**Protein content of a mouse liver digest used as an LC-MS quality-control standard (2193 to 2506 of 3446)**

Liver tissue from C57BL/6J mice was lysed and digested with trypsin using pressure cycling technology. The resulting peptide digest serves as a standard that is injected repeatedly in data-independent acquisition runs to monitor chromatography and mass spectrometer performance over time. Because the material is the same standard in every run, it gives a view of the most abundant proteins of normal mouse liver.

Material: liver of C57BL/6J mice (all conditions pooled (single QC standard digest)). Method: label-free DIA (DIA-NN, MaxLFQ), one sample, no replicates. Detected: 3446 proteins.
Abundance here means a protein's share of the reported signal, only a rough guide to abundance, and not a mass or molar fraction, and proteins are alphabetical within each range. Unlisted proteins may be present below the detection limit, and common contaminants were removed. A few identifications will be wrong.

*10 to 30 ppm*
Abca1 (Phospholipid-transporting ATPase ABCA1); Abca8b (ABC-type organic anion transporter ABCA8B); Abcf3 (ATP-binding cassette sub-family F member 3); Acin1 (Apoptotic chromatin condensation inducer in the nucleus); Acot8 (Acyl-coenzyme A thioesterase 8); Adss1 (Adenylosuccinate synthetase isozyme 1); Agfg2 (Arf-GAP domain and FG repeat-containing protein 2); Ahsa2 (Activator of 90 kDa heat shock protein ATPase homolog 2); Aifm2 (Ferroptosis suppressor protein 1); Als2 (Alsin); Ankfy1 (Rabankyrin-5); Anxa1 (Annexin A1); Apoa5 (Apolipoprotein A-V); Apoh (Beta-2-glycoprotein 1); Arfgap3 (ADP-ribosylation factor GTPase-activating protein 3); Arfgef1 (Brefeldin A-inhibited guanine nucleotide-exchange protein 1); Arhgef5 (Rho guanine nucleotide exchange factor 5); Asrgl1 (Isoaspartyl peptidase/L-asparaginase); Atp2b1 (Plasma membrane calcium-transporting ATPase 1); Atp6v1f (V-type proton ATPase subunit F); Atp7b (Copper-transporting ATPase 2); Baiap2 (BAR/IMD domain-containing adapter protein 2); Bckdk (Branched-chain alpha-ketoacid dehydrogenase kinase); Bcs1l (Mitochondrial chaperone BCS1); Bdh2 (Dehydrogenase/reductase SDR family member 6).
Bet1 (BET1 homolog); Bid (BH3-interacting domain death agonist); Bin1 (Myc box-dependent-interacting protein 1); Bnip1 (Vesicle transport protein SEC20); Bsdc1 (BSD domain-containing protein 1); C2 (Complement C2); C5 (Complement C5); Cab39 (Calcium-binding protein 39); Cad (Multifunctional protein CAD); Cast (Calpastatin); Ccar2 (Cell cycle and apoptosis regulator protein 2); Cda (Cytidine deaminase); Cdc5l (Cell division cycle 5-like protein); Cdh1 (Cadherin-1); Cdh2 (Cadherin-2); Cdipt (CDP-diacylglycerol--inositol 3-phosphatidyltransferase); Chd4 (Chromodomain-helicase-DNA-binding protein 4); Chmp4b (Charged multivesicular body protein 4b); Chp1 (Calcineurin B homologous protein 1); Cideb (Lipid transferase CIDEB); Clic1 (Chloride intracellular channel protein 1); Clmn (Calmin); Cmpk2 (UMP-CMP kinase 2, mitochondrial); Cnot1 (CCR4-NOT transcription complex subunit 1); Cnot3 (CCR4-NOT transcription complex subunit 3).
Coro7 (Coronin-7); Cpeb2 (Cytoplasmic polyadenylation element-binding protein 2); Cpsf1 (Cleavage and polyadenylation specificity factor subunit 1); Cpsf6 (Cleavage and polyadenylation specificity factor subunit 6); Cr1l (Complement component receptor 1-like protein); Ctbp1 (C-terminal-binding protein 1); Ctnnbl1 (Beta-catenin-like protein 1); Cul3 (Cullin-3); Cul4a (Cullin-4A); Cyfip1 (Cytoplasmic FMR1-interacting protein 1); Cyp2c38 (Cytochrome P450 2C38); Cyp2j6 (Cytochrome P450 2J6); Cyp39a1 (24-hydroxycholesterol 7-alpha-hydroxylase); Dctn4 (Dynactin subunit 4); Ddx21 (Nucleolar RNA helicase 2); Ddx3y (ATP-dependent RNA helicase DDX3Y); Dnajc7 (DnaJ homolog subfamily C member 7); Dpy19l1 (Protein C-mannosyl-transferase DPY19L1); Dpysl3 (Dihydropyrimidinase-related protein 3); Drg2 (Developmentally-regulated GTP-binding protein 2); Dtd2 (D-aminoacyl-tRNA deacylase 2); Efl1 (Elongation factor-like GTPase 1); Eif1 (Eukaryotic translation initiation factor 1); Eif1a (Eukaryotic translation initiation factor 1A); Eif2b1 (Translation initiation factor eIF2B subunit alpha).
Eif2b2 (Translation initiation factor eIF2B subunit beta); Eif2b5 (Translation initiation factor eIF2B subunit epsilon); Elp1 (Elongator complex protein 1); Emc3 (ER membrane protein complex subunit 3); Eml4 (Echinoderm microtubule-associated protein-like 4); Epb41 (Protein 4.1); Epb41l5 (Band 4.1-like protein 5); Erc1 (ELKS/Rab6-interacting/CAST family member 1); Erg28 (Ergosterol biosynthetic protein 28 homolog); Ero1b (ERO1-like protein beta); Esyt1 (Extended synaptotagmin-1); Exosc4 (Exosome complex component RRP41); F11r (Junctional adhesion molecule A); Fam114a1 (Protein Noxp20); Fam114a2 (Protein FAM114A2); Fam98b (Protein FAM98B); Farp1 (FERM, ARHGEF and pleckstrin domain-containing protein 1); Fcgrt (IgG receptor FcRn large subunit p51); Fhit (Bis(5'-adenosyl)-triphosphatase); Fip1l1 (Pre-mRNA 3'-end-processing factor FIP1); Flot2 (Flotillin-2); Fn3krp (Ketosamine-3-kinase); Fscn1 (Fascin); G6pdx (Glucose-6-phosphate 1-dehydrogenase X); Gak (Cyclin-G-associated kinase).
Gatd1 (Glutamine amidotransferase-like class 1 domain-containing protein 1); Gigyf2 (GRB10-interacting GYF protein 2); Gna13 (Guanine nucleotide-binding protein subunit alpha-13); Gnpda1 (Glucosamine-6-phosphate deaminase 1); Gns (N-acetylglucosamine-6-sulfatase); Golga2 (Golgin subfamily A member 2); Gsn (Gelsolin); H1-1 (Histone H1.1); Hccs (Holocytochrome c-type synthase); Heatr3 (HEAT repeat-containing protein 3); Hgs (Hepatocyte growth factor-regulated tyrosine kinase substrate); Hk1 (Hexokinase-1); Hmbs (Porphobilinogen deaminase); Hnf4a (Hepatocyte nuclear factor 4-alpha); Hnrnpa0 (Heterogeneous nuclear ribonucleoprotein A0); Hnrnpll (Heterogeneous nuclear ribonucleoprotein L-like); Hnrnpul1 (Heterogeneous nuclear ribonucleoprotein U-like protein 1); Htatip2 (Protein HTATIP2); Htatsf1 (17S U2 SnRNP complex component HTATSF1); Htra2 (Serine protease HTRA2, mitochondrial); Iba57 (Iron-sulfur cluster assembly factor IBA57, mitochondrial); Ifih1 (Interferon-induced helicase C domain-containing protein 1); Ilvbl (2-hydroxyacyl-CoA lyase 2); Inf2 (Inverted formin-2); Insr (Insulin receptor).
Ipo9 (Importin-9); Itpr1 (Inositol 1,4,5-trisphosphate-gated calcium channel ITPR1); Itpr2 (Inositol 1,4,5-trisphosphate-gated calcium channel ITPR2); Jpt2 (Jupiter microtubule associated homolog 2); Kctd12 (BTB/POZ domain-containing protein KCTD12); Khdrbs1 (KH domain-containing, RNA-binding, signal transduction-associated protein 1); Kif13a (Kinesin-like protein KIF13A); Lamtor1 (Ragulator complex protein LAMTOR1); Lancl1 (Glutathione S-transferase LANCL1); Larp4b (La-related protein 4B); Ldah (Lipid droplet-associated hydrolase); Letmd1 (LETM1 domain-containing protein 1); Lgals3 (Galectin-3); Lss (Lanosterol synthase); Lyn (Tyrosine-protein kinase Lyn); Lzic (Protein LZIC); Map1lc3b (Microtubule-associated protein 1 light chain 3 beta); Mapk3 (Mitogen-activated protein kinase 3); Mesd (LRP chaperone MESD); Mfn2 (Mitofusin-2); Mlxipl (Carbohydrate-responsive element-binding protein); Mmgt1 (ER membrane protein complex subunit 5); Mob1b/Mob1a (MOB kinase activator 1B); Mospd2 (Motile sperm domain-containing protein 2); Mpi (Mannose-6-phosphate isomerase).
Mrpl1 (Large ribosomal subunit protein uL1m); Mrpl15 (Large ribosomal subunit protein uL15m); Mrpl23 (Large ribosomal subunit protein uL23m); Mrpl3 (Large ribosomal subunit protein uL3m); Mrpl38 (Large ribosomal subunit protein mL38); Mrpl43 (Large ribosomal subunit protein mL43); Mrpl45 (Large ribosomal subunit protein mL45); Mrpl47 (Large ribosomal subunit protein uL29m); Mrpl49 (Large ribosomal subunit protein mL49); Mrpl53 (Large ribosomal subunit protein mL53); Mrps10 (Small ribosomal subunit protein uS10m); Mrps22 (Small ribosomal subunit protein mS22); Mrps27 (Small ribosomal subunit protein mS27); Mrps30 (Large ribosomal subunit protein mL65); Mrps9 (Small ribosomal subunit protein uS9m); Mtif2 (Translation initiation factor IF-2, mitochondrial); Mtor (Serine/threonine-protein kinase mTOR); Mvd (Diphosphomevalonate decarboxylase); Myef2 (Myelin expression factor 2); Mylk (Myosin light chain kinase, smooth muscle); Myo1e (Unconventional myosin-Ie); Myo6 (Unconventional myosin-VI); Nanp (N-acylneuraminate-9-phosphatase); Nap1l1 (Nucleosome assembly protein 1-like 1); Napg (Gamma-soluble NSF attachment protein).
Ncbp2 (Nuclear cap-binding protein subunit 2); Ndufa3 (NADH dehydrogenase [ubiquinone] 1 alpha subcomplex subunit 3); Nectin2 (Nectin-2); Nemf (Ribosome quality control complex subunit NEMF); Nhlrc2 (NHL repeat-containing protein 2); Nhlrc3 (NHL repeat-containing protein 3); Nmi (N-myc-interactor); Nop16 (Nucleolar protein 16); Npc1 (NPC intracellular cholesterol transporter 1); Npc2 (NPC intracellular cholesterol transporter 2); Nrdc (Nardilysin); Nsun2 (RNA cytosine C(5)-methyltransferase NSUN2); Nucks1 (Nuclear ubiquitous casein and cyclin-dependent kinase substrate 1); Nudt2 (Bis(5'-nucleosyl)-tetraphosphatase [asymmetrical]); Numa1 (Nuclear mitotic apparatus protein 1); Nxf1 (Nuclear RNA export factor 1); Osbpl8 (Oxysterol-binding protein-related protein 8); Oxa1l (Mitochondrial inner membrane protein OXA1L); Pakap (PALM2-AKAP2 fusion protein); Pam16 (Mitochondrial import inner membrane translocase subunit TIM16); Parp12 (Protein mono-ADP-ribosyltransferase PARP12); Parva (Alpha-parvin); Pfdn6 (Prefoldin subunit 6); Pgpep1 (Pyroglutamyl-peptidase 1); Phkb (Phosphorylase b kinase regulatory subunit beta).
Phldb2 (Pleckstrin homology-like domain family B member 2); Pin4 (Peptidyl-prolyl cis-trans isomerase NIMA-interacting 4); Pnkp (Bifunctional polynucleotide phosphatase/kinase); Polr2h (DNA-directed RNA polymerases I, II, and III subunit RPABC3); Prkab1 (5'-AMP-activated protein kinase subunit beta-1); Prkaca (cAMP-dependent protein kinase catalytic subunit alpha); Prmt1 (Protein arginine N-methyltransferase 1); Psmf1 (Proteasome inhibitor PI31 subunit); Psmg3 (Proteasome assembly chaperone 3); Ptgr1 (Prostaglandin reductase 1); Ptma (Prothymosin alpha); Ptpn11 (Tyrosine-protein phosphatase non-receptor type 11); Ptprd (Receptor-type tyrosine-protein phosphatase delta); Purb (Transcriptional regulator protein Pur-beta); Qki (KH domain-containing RNA-binding protein QKI); Rab4a (Ras-related protein Rab-4A); Rad23a (UV excision repair protein RAD23 homolog A); Raly (RNA-binding protein Raly); Ranbp3 (Ran-binding protein 3); Rangap1 (Ran GTPase-activating protein 1); Rbm4b (RNA-binding protein 4B); Rdh10 (Retinol dehydrogenase 10); Rela (Transcription factor p65); Rheb (GTP-binding protein Rheb); Rnf114 (E3 ubiquitin-protein ligase RNF114).
Rock2 (Rho-associated protein kinase 2); Rpe (Ribulose-phosphate 3-epimerase); Rpl36a (Large ribosomal subunit protein eL42); Rprd2 (Regulation of nuclear pre-mRNA domain-containing protein 2); Rragc (Ras-related GTP-binding protein C); Rtn4 (Reticulon-4); Rtn4ip1 (NAD(P)H oxidoreductase RTN4IP1, mitochondrial); Rwdd1 (RWD domain-containing protein 1); Rwdd4 (RWD domain-containing protein 4); Sae1 (SUMO-activating enzyme subunit 1); Sar1a (Small COPII coat GTPase SAR1A); Scfd2 (Sec1 family domain-containing protein 2); Sdr39u1 (Epimerase family protein SDR39U1); Sel1l (Protein sel-1 homolog 1); Selenoo (Protein adenylyltransferase SelO, mitochondrial); Serhl (Serine hydrolase-like protein); Serpinf2 (Alpha-2-antiplasmin); Sf3a2 (Splicing factor 3A subunit 2); Sf3b5 (Splicing factor 3B subunit 5); Sh3bgrl3 (SH3 domain-binding glutamic acid-rich-like protein 3); Sh3gl1 (Endophilin-A2); Sil1 (Nucleotide exchange factor SIL1); Sirt3 (NAD-dependent protein deacetylase sirtuin-3); Sirt5 (NAD-dependent protein deacylase sirtuin-5, mitochondrial); Skic8 (Superkiller complex protein 8).
Slc22a7 (Solute carrier family 22 member 7); Slc25a17 (Peroxisomal membrane protein PMP34); Slc27a4 (Long-chain fatty acid transport protein 4); Slc39a7 (Zinc transporter SLC39A7); Smpd2 (Sphingomyelin phosphodiesterase 2); Snrnp200 (U5 small nuclear ribonucleoprotein 200 kDa helicase); Snta1 (Alpha-1-syntrophin); Snw1 (SNW domain-containing protein 1); Snx6 (Sorting nexin-6); Spart (Spartin); Sphk2 (Sphingosine kinase 2); Srsf10 (Serine/arginine-rich splicing factor 10); Srsf5 (Serine/arginine-rich splicing factor 5); Ssrp1 (FACT complex subunit SSRP1); Stim1 (Stromal interaction molecule 1); Stom (Stomatin); Strn (Striatin); Stx5 (Syntaxin-5); Stx8 (Syntaxin-8); Sugt1 (Protein SGT1 homolog); Surf1 (Surfeit locus protein 1); Svil (Supervillin); Tango2 (Transport and Golgi organization 2 homolog); Taok1 (Serine/threonine-protein kinase TAO1); Tars2 (Threonine--tRNA ligase, mitochondrial).
Tfrc (Transferrin receptor protein 1); Tial1 (Nucleolysin TIAR); Tjp1 (Tight junction protein 1); Tjp2 (Tight junction protein 2); Tm9sf2 (Transmembrane 9 superfamily member 2); Tnks1bp1 (182 kDa tankyrase-1-binding protein); Tns3 (Tensin-3); Tomm5 (Mitochondrial import receptor subunit TOM5 homolog); Tor1a (Torsin-1A); Tppp (Tubulin polymerization-promoting protein); Trim25 (E3 ubiquitin/ISG15 ligase TRIM25); Trnt1 (CCA tRNA nucleotidyltransferase 1, mitochondrial); Tsfm (Elongation factor Ts, mitochondrial); Tsg101 (Tumor susceptibility gene 101 protein); Ttll12 (Tubulin--tyrosine ligase-like protein 12); Tubb6 (Tubulin beta-6 chain); Txn2 (Thioredoxin, mitochondrial); U2af1 (Splicing factor U2AF 35 kDa subunit); U2surp (U2 snRNP-associated SURP motif-containing protein); Uap1 (UDP-N-acetylhexosamine pyrophosphorylase); Ube2g2 (Ubiquitin-conjugating enzyme E2 G2); Ube4a (Ubiquitin conjugation factor E4 A); Ubr4 (E3 ubiquitin-protein ligase UBR4); Ubxn4 (UBX domain-containing protein 4); Uck1 (Uridine-cytidine kinase 1).
Ufsp2 (Ufm1-specific protease 2); Uros (Uroporphyrinogen-III synthase); Usp15 (Ubiquitin carboxyl-terminal hydrolase 15); Vps13c (Intermembrane lipid transfer protein VPS13C); Vps36 (Vacuolar protein-sorting-associated protein 36); Wasf2 (Actin-binding protein WASF2); Wasl (Actin nucleation-promoting factor WASL); Wdr82 (WD repeat-containing protein 82); Wdtc1 (WD and tetratricopeptide repeats protein 1); Xpo1 (Exportin-1); Xpo7 (Exportin-7); Ykt6 (Synaptobrevin homolog YKT6); Yme1l1 (ATP-dependent zinc metalloprotease YME1L1); Zc3hav1 (Zinc finger CCCH-type antiviral protein 1).